# Fibrinogen alpha chain (FGA) in Macaca mulatta

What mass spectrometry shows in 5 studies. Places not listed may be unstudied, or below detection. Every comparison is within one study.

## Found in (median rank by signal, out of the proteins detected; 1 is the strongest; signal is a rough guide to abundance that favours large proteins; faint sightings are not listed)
  cerebrospinal fluid; rank 64 of 750 (1 study)
  skin of back; rank 190 of 5300 (1 study)
  aortic arch; rank 200 of 4800 (1 study)
  femoral artery; rank 170 of 3500 (1 study)
  lung; rank 230 of 6200 (1 study)
  stomach; rank 250 of 6600 (1 study)
  adrenal gland; rank 310 of 7100 (1 study)
  spleen; rank 320 of 6400 (1 study)
  carotid artery; rank 310 of 4500 (1 study)
  pituitary gland; rank 410 of 7200 (1 study)
  uterus; rank 340 of 4800 (1 study)
  facial skin; rank 300 of 3400 (1 study)
  thyroid gland; rank 400 of 5000 (1 study)
  liver; rank 400 of 4900 (1 study)
  ovary; rank 380 of 4400 (1 study)
  heart; rank 380 of 3300 (1 study)
  fallopian tube; rank 560 of 6400 (1 study)
  duodenum; rank 560 of 5900 (1 study)
  cecum; rank 630 of 6500 (1 study)
  thymus; rank 660 of 6800 (1 study)
  seminal plasma; rank 620 of 1600 (1 study)
  hypothalamus; rank 1500 of 6100 (1 study)
  skeletal muscle; rank 870 of 2000 (1 study)
  frontal pole; rank 1600 of 6000 (1 study)
  pancreas; rank 1600 of 5300 (1 study)
  supramarginal gyrus; rank 1800 of 6200 (1 study)
  superior temporal gyrus; rank 1900 of 6000 (1 study)
  hippocampus; rank 2300 of 5800 (1 study)

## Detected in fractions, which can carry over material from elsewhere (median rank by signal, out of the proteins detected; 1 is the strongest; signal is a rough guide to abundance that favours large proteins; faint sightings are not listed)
  amniotic fluid, depleted of abundant proteins; rank 87 of 1300 (1 study)

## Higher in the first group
  gestation day 110 vs day 85, in albumin-depleted amniotic fluid from pregnant rhesus macaques: 1.6x (n=7)
  gestation day 135 vs day 85, in albumin-depleted amniotic fluid from pregnant rhesus macaques: 1.8x (n=7)
  rejection ongoing vs surviving non-rejected graft, in aqueous humor of rhesus macaques with porcine corneal xenografts: 4.8x (n=5)